Homo sapiens SNX33 (Sorting nexin-33)

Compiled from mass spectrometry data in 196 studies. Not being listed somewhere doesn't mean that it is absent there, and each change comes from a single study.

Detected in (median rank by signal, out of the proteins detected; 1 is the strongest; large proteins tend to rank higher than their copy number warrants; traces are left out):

vertebra bone marrow | rank 1600 of 5400 (1 study)
urothelial cells (Homo sapiens with BK polyomavirus) | rank 2000 of 7500 (1 study)
urothelial cells | rank 2100 of 7500 (1 study)
soleus muscle | rank 2100 of 5800 (1 study)
bronchial epithelial cells | rank 2100 of 5500 (1 study)
bronchial epithelial cells (Homo sapiens with Severe acute respiratory syndrome-related coronavirus) | rank 2200 of 5400 (1 study)
organotypic epidermis | rank 2500 of 6700 (1 study)
SCaBER cells | rank 2200 of 5400 (1 study)
HT-1080 cells | rank 2400 of 6200 (2 studies, 2300 to 2600)
synovial fibroblasts | rank 2400 of 6000 (1 study)
cultured adipocytes | rank 2500 of 6000 (1 study)
bronchial epithelial cells (Homo sapiens with Severe acute respiratory syndrome coronavirus 2) | rank 2400 of 5400 (1 study)
LM2 cells | rank 2800 of 7400 (1 study)
pelvis | rank 2500 of 5400 (1 study)
N/TERT-1 keratinocytes | rank 2800 of 6900 (1 study)
cancer-associated fibroblasts | rank 2900 of 6700 (2 studies, 2500 to 3300)
Calu-3 cells (Homo sapiens with Severe acute respiratory syndrome coronavirus 2) | rank 3100 of 7400 (3 studies, 2700 to 3300)
synovial membrane | rank 3000 of 7000 (1 study)
meninges | rank 2000 of 3100 (1 study)
ARPE-19 cells | rank 3000 of 6600 (2 studies, 2500 to 3400)
HFFF2 cells | rank 3100 of 6700 (1 study)
skull bone marrow | rank 2500 of 4300 (1 study)
placenta barrier model | rank 3300 of 7000 (1 study)
articular chondrocytes | rank 3300 of 7200 (1 study)
MRC-5 cells | rank 3000 of 5900 (1 study)
epidermis of skin equivalent | rank 2400 of 3700 (1 study)
HaCaT cells (Homo sapiens with Human alphaherpesvirus 1) | rank 3000 of 5800 (1 study)
dermal fibroblasts | rank 3400 of 7100 (2 studies, 3100 to 3700)
MRC-5 cells (Homo sapiens with Simian adenovirus Y25 with Severe acute respiratory syndrome coronavirus 2) | rank 3200 of 5900 (1 study)
nasal epithelium ALI culture (Homo sapiens with Severe acute respiratory syndrome coronavirus 2) | rank 2700 of 4300 (1 study)
limbal epithelial stem cells | rank 2700 of 4100 (1 study)
HEK293 cells | rank 4200 of 9900 (2 studies, 3100 to 5300)
proximal tubular epithelial cells | rank 3400 of 6400 (1 study)
glioblastoma | rank 3900 of 8300 (2 studies, 3800 to 4000)
SNU-423 cells | rank 3500 of 6600 (1 study)
vertebra | rank 3200 of 5700 (1 study)
HFFF-TERT fibroblasts (Homo sapiens with Human betaherpesvirus 5) | rank 3400 of 6200 (1 study)
valve interstitial cells | rank 3800 of 7600 (1 study)
trophectoderm-like cells | rank 4100 of 8600 (1 study)
fibroblasts | rank 3700 of 7000 (4 studies, 3200 to 4500)
HAP1 cells | rank 3800 of 7400 (6 studies, 3400 to 4800)
cancer cell lines | rank 3600 of 6600 (1 study)
intestinal epithelial cell monolayers | rank 3300 of 5500 (1 study)
skin organoid epidermis | rank 3700 of 7100 (1 study)
IMR-90 cells | rank 3800 of 7500 (1 study)
temporal artery | rank 2900 of 4200 (1 study)
cholangiocytes | rank 3900 of 7500 (1 study)
HaCaT cells | rank 4100 of 8400 (3 studies, 3000 to 4800)
Huh7 cells | rank 4100 of 8200 (5 studies, 3900 to 4800)
1321N1 cells | rank 4700 of 11000 (1 study)
HFFF2 cells (Homo sapiens with Human betaherpesvirus 5) | rank 3700 of 6800 (1 study)
bone marrow mesenchymal stromal cells | rank 3500 of 5800 (1 study)
iPSC-derived endothelial cells | rank 3800 of 6700 (1 study)
adrenal gland | rank 3800 of 6900 (2 studies, 3600 to 4100)
renal proximal tubular epithelial cells | rank 4000 of 7500 (1 study)
Huh7 cells (Homo sapiens with Severe acute respiratory syndrome coronavirus 2) | rank 4000 of 7600 (1 study)
LM3 cells | rank 3400 of 5300 (1 study)
A375 cells | rank 4000 of 7200 (2 studies, 2300 to 5700)
iPSC-derived astrocytes | rank 3900 of 6900 (2 studies, 3900 to 4000)
renal proximal tubular epithelial cells (Homo sapiens with BK polyomavirus) | rank 4100 of 7500 (1 study)
Hep3B2.1-7 cells | rank 3900 of 6600 (1 study)
fibroblasts (Homo sapiens with Murine respirovirus) | rank 4100 of 7300 (1 study)
hTERT RPE-1 cells | rank 4200 of 7800 (2 studies, 3600 to 4900)
NCI-H1568 cells | rank 4100 of 7200 (1 study)
mesangial cells | rank 4000 of 6800 (1 study)
lung | rank 4500 of 8800 (3 studies, 1900 to 5100)
gingival fibroblasts (Homo sapiens with Human alphaherpesvirus 1) | rank 3500 of 5200 (1 study)
pelvis bone marrow | rank 3600 of 5500 (1 study)
liver endothelial cells | rank 4500 of 8400 (1 study)
hepatic stellate cells | rank 3900 of 6400 (1 study)
skin | rank 3500 of 5200 (1 study)
metastatic pancreatic ductal adenocarcinoma tumor | rank 4100 of 7000 (1 study)
SK-MEL-28 cells | rank 5100 of 11000 (1 study)
exocrine pancreas | rank 4000 of 6700 (1 study)
induced pluripotent stem cells | rank 4400 of 7900 (10 studies, middle half 4200 to 4900)
liver spheroids | rank 3800 of 5900 (1 study)
Huh7 cells (Homo sapiens with SARS coronavirus) | rank 4000 of 6500 (1 study)
TIG-3 cells | rank 4100 of 6700 (1 study)
RKO cells | rank 4300 of 7300 (1 study)
A-498 cells | rank 4300 of 7400 (1 study)
pancreatic tumor | rank 4500 of 8200 (2 studies)
pancreas | rank 4000 of 6400 (2 studies, 3800 to 4300)
K029A cells | rank 4100 of 6600 (1 study)
kidney tubular epithelial cells | rank 4900 of 9200 (1 study)
293T cells (Homo sapiens with Severe acute respiratory syndrome coronavirus 2) | rank 4500 of 7600 (1 study)
HMC3 cells | rank 4600 of 8100 (2 studies, 3900 to 5300)
Huh7 cells (Homo sapiens with MERS coronavirus) | rank 4300 of 6900 (1 study)
anterior lens capsule | rank 3800 of 5500 (1 study)
GAMG cells | rank 4300 of 7000 (2 studies, 4100 to 4500)
cervical squamous cell carcinoma cells | rank 4100 of 6300 (1 study)
head and neck squamous cell carcinoma tumor | rank 5000 of 9200 (1 study)
PC-3 cells | rank 4900 of 9000 (1 study)
Hs 578T cells | rank 3900 of 5600 (2 studies, 3800 to 4000)
K562 cells | rank 4700 of 7900 (4 studies, 4000 to 5000)
MDA-MB-231 cells | rank 5100 of 9300 (4 studies, 4100 to 5800)
fibroblasts (Homo sapiens with Human betaherpesvirus 5) | rank 4400 of 6900 (1 study)
embryonic stem cells | rank 5000 of 9000 (3 studies, 3600 to 5200)
293T cells | rank 4600 of 7600 (1 study)
MCF10A cells | rank 4900 of 8400 (2 studies, 4400 to 5300)
LS180 cells | rank 5600 of 11000 (1 study)
blood outgrowth endothelial cells | rank 4900 of 8300 (1 study)
D283 Med cells | rank 5300 of 9600 (1 study)
thoracic aorta | rank 4500 of 6800 (1 study)
induced neurons | rank 4800 of 7800 (2 studies, 3800 to 5800)
HT-29 cells | rank 5300 of 9400 (2 studies, 5200 to 5300)
iPSC-derived retinal pigment epithelium | rank 4700 of 7600 (1 study)
A549 cells (Homo sapiens with Simian adenovirus Y25 with Severe acute respiratory syndrome coronavirus 2) | rank 4400 of 6400 (1 study)
breast | rank 4700 of 7300 (1 study)
dermal microvascular endothelial cells | rank 4400 of 6500 (1 study)
lung endothelial cells | rank 5100 of 8500 (1 study)
kidney endothelial cells | rank 5100 of 8500 (1 study)
LS1034 cells | rank 4900 of 7900 (1 study)
iPSC-derived cardiomyocytes | rank 5900 of 11000 (1 study)
mesenchymal stem cells | rank 4600 of 6800 (1 study)
HEK293T cells | rank 5100 of 8200 (2 studies, 3600 to 6500)
H1299 cells | rank 4900 of 7500 (2 studies, 4800 to 4900)
1BR3-hTERT cells | rank 4900 of 7400 (1 study)
kidney tubulointerstitium | rank 4700 of 6800 (1 study)
ovarian tumor | rank 5400 of 8900 (1 study)
HepG2 cells | rank 5200 of 8200 (6 studies, 3400 to 5900)
endothelial colony forming cells | rank 5200 of 8300 (1 study)
iPSC-derived astrocytes (Homo sapiens with JC polyomavirus) | rank 5000 of 7600 (1 study)
colorectal tumor | rank 5800 of 10000 (1 study)
brain endothelial cells | rank 5400 of 8500 (1 study)
lentoid bodies | rank 5400 of 8700 (1 study)
MDA-MB-468 cells | rank 6100 of 11000 (1 study)
embryoid bodies | rank 5000 of 7200 (1 study)
A549 cells | rank 5200 of 8000 (7 studies, 3800 to 5900)
MV4-11 cells | rank 5000 of 7400 (1 study)
foreskin fibroblasts | rank 5000 of 7200 (1 study)
cardiac endothelial cells | rank 5400 of 8400 (1 study)
MCF-7 cells | rank 5200 of 7700 (2 studies, 5000 to 5400)
colon organoids | rank 5200 of 7400 (1 study)
SH-SY5Y cells | rank 5700 of 8900 (2 studies, 5500 to 5800)
BLM cells | rank 5300 of 7700 (1 study)
HUVEC | rank 5700 of 8900 (2 studies, 5300 to 6100)
MEL202 R625G-DEG cells | rank 5400 of 7900 (1 study)
U2OS cells | rank 5700 of 8700 (3 studies, 4600 to 6100)
A549 cells (Homo sapiens with Influenza A virus) | rank 5800 of 8800 (2 studies)
PANC-1 cells | rank 5700 of 8600 (1 study)
aortic endothelial cells | rank 5800 of 8600 (1 study)
HCT116 cells | rank 6700 of 9900 (2 studies, 6300 to 7100)

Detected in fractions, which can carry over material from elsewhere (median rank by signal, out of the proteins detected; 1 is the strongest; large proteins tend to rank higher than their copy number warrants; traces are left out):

HIPEC cells, extracellular vesicles | rank 300 of 2200 (1 study)
HIPEC cells, extracellular vesicles (Homo sapiens with Human betaherpesvirus 5) | rank 470 of 2300 (1 study)
amniotic fluid, extracellular vesicles | rank 670 of 4100 (2 studies, 650 to 700)

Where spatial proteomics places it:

cytosol, including cytoskeleton | HCC827 cells, NCI-H322 cells, U251 cells
cytosol | NCI-H2009 cells, SGBS adipocytes, SGBS preadipocytes

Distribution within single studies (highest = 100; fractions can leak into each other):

thyroid cancer cells 100, pleura cancer cell lines 84, kidney cancer cell lines 66, central nervous system cancer cell lines 62, down to haematopoietic and lymphoid cancer cell lines 18
SUM149PT cells 100, T47D cells 79, MDA-MB-157 cells 74, BT-20 cells 67, down to HCC38 cells 54
MHH-CALL-2 cells 100, LC4-1 cells 79, TMD5 cells 78, HAL-01 cells 65, down to HPB-ALL cells 12
pelvis 100, vertebra 58, skull 30
fractions of MDA-MB-231 cells: small extracellular vesicles 100, blebbisomes 30, motile vesicles 23

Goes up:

human Calu-3 cells | SARS-CoV-2 infection (24 h) vs mock | 1.4x (n=3)
human HCC827 lung adenocarcinoma cells | gefitinib-resistant HCC827/GR vs parental HCC827 | 2.5x (n=3)
human HEK293 cells | ATP5F1B knockout vs wild type | quantified only in ATP5F1B KO (n=3)
human HEK293 wild-type cells | hypoxia (1% O2, 1 week) vs normoxia (21% O2) | 1.8x (n=3)
proliferative early-passage human IMR90 lung fibroblasts | serum starvation (0.01% FBS, 1 day) vs complete medium | 1.6x (n=3)
H9 human embryonic stem cells differentiating into induced neurons by NGN2 induction | day 2 vs day 0 of neuronal differentiation | 1.4x (n=2)
human Ff-I01 iPSCs differentiated into hepatocyte-like cells in 2D culture | day 13 of differentiation vs day 0 iPSCs | 1.5x (n=3)
human KM-12 colorectal cancer cells | 100 nM CG-428 (2 h) vs DMSO | 1.8x (n=3)
human MCF7 breast cancer cells | long-term estrogen-deprived (LTED) cells in their own estrogen-free medium vs parental cells in normal medium | 1.7x (n=3)
human MCF7 breast cancer cells | long-term estrogen deprivation vs parental regular medium | 1.6x (n=3)
human MDA-MB-231 breast cancer cells | palbociclib (7 days) vs DMSO, in serum-containing medium | 1.5x (n=2)
human MDA-MB-231 breast cancer cells | palbociclib (7 days) vs DMSO, serum-free medium for the last 24 h | 1.4x (n=3)
human MDA-MB-231 triple-negative breast cancer cells | radioresistant vs parental (radiosensitive) | 1.8x (n=3)
primary human nasal epithelial cells differentiated at air-liquid interface | SARS-CoV-2 infection (72 h) vs mock infection | 35x (n=6)
pancreatic cells differentiated in vitro from human embryonic stem cell line HUES8 | day 59 duct-like organoids vs day 13 pancreatic progenitors | 1.8x (n=3)
human ReNcell neural stem cells differentiated into neurons | day 18 vs day 0 of neuronal induction, 2D culture | 1.3x (n=2)
human ReNcell neural stem cells differentiated into neurons | day 18 vs day 0 of neuronal induction, 3D culture | 1.5x (n=2)
human SEM B-cell acute lymphoblastic leukemia cells carrying an auxin-inducible degron on CTCF | CTCF degradation by IAA (24 h) vs untreated | 1.3x (n=3)
human SEM B-cell acute lymphoblastic leukemia cells carrying an auxin-inducible degron on CTCF | CTCF degradation by IAA (48 h) vs untreated | 1.5x (n=3)
human SK-HEP-1 hepatocellular carcinoma cells | 3D culture vs 2D culture | 2.3x (n=4)
human WI-38 fibroblast cells | aging vs control | 1.4x

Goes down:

human 22Rv1 prostate cancer cells vs human RWPE-1 benign prostate epithelial cells | 22Rv1 prostate cancer cells vs benign RWPE-1 cells, both in MEM | quantified only in RWPE-1 MEM (n=3)
human A375 melanoma cells | CR-1-31-B (10 nM, 36 h) vs DMSO | quantified only in A375 DMSO (n=4)
adrenal gland tissue from children | adrenocortical tumour vs normal adrenal tissue | 1.5x (n=32)
10-week cortical organoids differentiated from human induced pluripotent stem cells vs human induced pluripotent stem cells (UCLiOO017-A-1 line) | cortical organoids (IDMA medium) vs undifferentiated iPSCs | quantified only in iPSC (n=3)
laser-microdissected epithelial cells from human fallopian tube lesions and high-grade serous carcinoma | STIL vs FOXJ1-negative epithelium | 1.7x (n=8)
patient-derived GNS166 glioma stem cells cultured as adherent neural stem cell cultures | 5 µM FRB44 vs untreated | 2x (n=4)
patient-derived GNS166 glioma stem cells cultured as adherent neural stem cell cultures | 5 µM FRB56 vs untreated | 1.8x (n=4)
extracellular vesicles from human HEK-293T cells | TSPAN2 overexpression vs CD63 overexpression | 1.9x (n=3)
human HEK293T cells | MG132 vs DMSO in complete medium | 3.9x (n=4)
human HEK293T cells | MG132 vs DMSO in cysteine-free medium | 6.9x (n=4)
human HEK293T cells | MLN4924 vs DMSO in cysteine-free medium | 1.6x (n=4)
proliferative early-passage human IMR90 lung fibroblasts | DMAG-17 (3 days) vs untreated | 2.1x (n=3)
human iPSC-derived cells carrying doxycycline-inducible NGN2, cultured feeder-free | day 7 of neuronal induction vs undifferentiated iPSCs | 1.9x (n=3)
human iPSC-derived cells carrying doxycycline-inducible NGN2, cultured feeder-free | day 14 of neuronal induction vs undifferentiated iPSCs | 1.7x (n=3)
human induced pluripotent stem cells 201B7 vs human dermal fibroblasts HDF1388 in culture | iPSC 201B7 vs parental dermal fibroblasts | 2.4x (n=3)
human KOLF2.1J iPSCs differentiated into neurons in culture | day 10 of neuronal differentiation vs undifferentiated iPSCs | 1.9x (n=5)
human KOLF2.1J iPSCs differentiated into neurons in culture | day 14 of neuronal differentiation vs undifferentiated iPSCs | 3.3x (n=5)
human KOLF2.1J iPSCs differentiated into neurons in culture | day 21 of neuronal differentiation vs undifferentiated iPSCs | 6x (n=5)
human KOLF2.1J iPSCs differentiated into neurons in culture | day 28 of neuronal differentiation vs undifferentiated iPSCs | 9.6x (n=5)
human Ff-I01 iPSCs differentiated into hepatocyte-like cells in 2D culture | day 4 of differentiation vs day 0 iPSCs | 1.6x (n=2)
human Ff-I01 iPSCs differentiated into hepatocyte-like cells in 2D culture | day 7 of differentiation vs day 0 iPSCs | 1.5x (n=3)
immortalized human KM155C25 skeletal muscle satellite cells | differentiation day 4 (96 h) vs proliferating myoblasts (day -1) | 1.4x (n=3)
human LNCaP prostate cancer cells vs human RWPE-1 benign prostate epithelial cells | LNCaP prostate cancer cells vs benign RWPE-1 cells, both in MEM | 3.8x (n=3)
human MCF7 breast cancer cells | tamoxifen-resistant (TAMR) vs parental, both serum-starved and unstimulated | 2x (n=3)
human NCI-H1944 lung adenocarcinoma cells | IFN-γ (48 h) vs no IFN-γ, both with negative control siRNA | 1.4x (n=3)
human NCI-H1944 lung adenocarcinoma cells | IFN-γ (48 h) vs no IFN-γ, both with PTP4A1 siRNA | 1.4x (n=3)
human NCI-H660 cells | compound T (48 h) vs DMSO | 1.5x (n=3)
human PC3 prostate cancer cells vs human RWPE-1 benign prostate epithelial cells | PC3 prostate cancer cells vs benign RWPE-1 cells, both in MEM | 1.6x (n=3)
human RWPE-1 benign prostate epithelial cells | KSFM vs MEM culture medium in RWPE-1 cells | 1.7x (n=3)
in vitro differentiated human SGBS adipocytes | 10 µM TBBPA vs DMSO (8 days) | 1.7x (n=4)
human SH-SY5Y neuroblastoma cells | retinoic acid in 10% FBS for 6 days vs undifferentiated | 1.7x (n=3)
human SH-SY5Y neuroblastoma cells | retinoic acid then retinoic acid plus TPA in 10% FBS for 6 days vs undifferentiated | 1.8x (n=3)

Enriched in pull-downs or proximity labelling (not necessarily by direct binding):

PhastID proximity-labeling streptavidin pull-downs from human A549 cells | KRAS G12C PhastID pull-down vs no-bait control | 11x (n=3)
PhastID proximity-labeling streptavidin pull-downs from human A549 cells | KRAS G12D PhastID pull-down vs no-bait control | 5.5x (n=3)
PhastID proximity-labeling streptavidin pull-downs from human A549 cells | KRAS G12V PhastID pull-down vs no-bait control | 6.1x (n=3)
anti-GFP pull-downs from human HEK293 cells | GFP-NRBP1 pull-down vs wild-type cells (no GFP), both treated with 0.5 M sorbitol for 30 min | 2.3x (n=5, technical repeats)
streptavidin pull-downs of APEX2-labelled proteins from human HEK293T cells expressing APEX2 fusion constructs | wild-type ZFP36L1-APEX2 pull-down vs GFP-APEX2 control | 2.4x (n=3)
anti-AAK1 immunoprecipitates from human hTERT RPE1 cells | anti-AAK1 IP from wild-type vs AAK1 knockout cells | 4.1x (n=4)
immunoprecipitates from human U2OS cells | MCL1 pull-down vs control IgG, in control siRNA cells | quantified only in MCL1 IP, control siRNA (n=3)
immunoprecipitates from human U2OS cells | MCL1 pull-down vs control IgG, in HUWE1 siRNA cells | quantified only in MCL1 IP, HUWE1 knockdown (n=3)

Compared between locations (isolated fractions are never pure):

Homo sapiens cardiac progenitor cells extracellular vesicles | P1 subpopulation vs unfractionated bulk sEVs | 2.1x higher (n=4)
Homo sapiens cardiac progenitor cells extracellular vesicles | P2 subpopulation vs unfractionated bulk sEVs | 6x higher (n=4)
small extracellular vesicles from human cardiac progenitor cell cultures, SEC-separated | P1 vs P2 subpopulation | 2.6x lower (n=4)
conditioned medium of human DiFi colorectal cancer cells grown in a 3D hollow-fiber bioreactor | heavy EVs vs small EVs | 5.9x lower (n=4)
conditioned medium of human DiFi colorectal cancer cells grown in a 3D hollow-fiber bioreactor | non-vesicular fraction vs small EVs | quantified only in Small EVs (n=4)
Homo sapiens | immortalized HCMEC/D3 cells vs primary HBMVEC | 4.7x higher (n=3)
Homo sapiens | hiPS cells vs HEK293 cells, both carrying inducible KRAB-dCas9 | 4.5x higher (n=3)
Homo sapiens iPSC-derived cortical neurons | neurites vs somata, wild-type ZNF804A | 6.1x lower (n=5)
extracellular vesicles from human MDA-MB-231 breast cancer cells | MoVes vs small EVs | 4.2x lower (n=3)
Homo sapiens | skull vs pelvis | 3x lower (n=15)
Homo sapiens | skull vs vertebra | 2x lower (n=15)
Homo sapiens | fibroblast-like synoviocytes vs mesenchymal stromal cells | 2.5x higher (n=5)
Homo sapiens trophectoderm stem cells | extracellular vesicles vs whole cell lysate | 3.7x higher (n=6)

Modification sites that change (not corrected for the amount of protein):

S100 and/or S108 phosphorylation (Q8WV41): differentiated human SGBS adipocytes at day 12 | 2 µM rosiglitazone vs solvent control | 1.9x higher (n=4)
S146 phosphorylation (Q8WV41): human cardiac myocytes (HCM) in culture | 10% serum (10 min) vs untreated | 14x higher (n=4)
S146 phosphorylation (Q8WV41): human HaCaT cells | 10% serum (10 min) vs untreated | 10x higher (n=4)
S169 phosphorylation (Q8WV41): human RPE1 epithelial cells | DYRK1B-SFB overexpression (doxycycline, 36 h) vs DYRK1B control line | 2.1x higher (n=2)
Y55 phosphorylation (Q8WV41): human cardiac myocytes (HCM) in culture | 10% serum (10 min) vs untreated | 6.8x higher (n=4)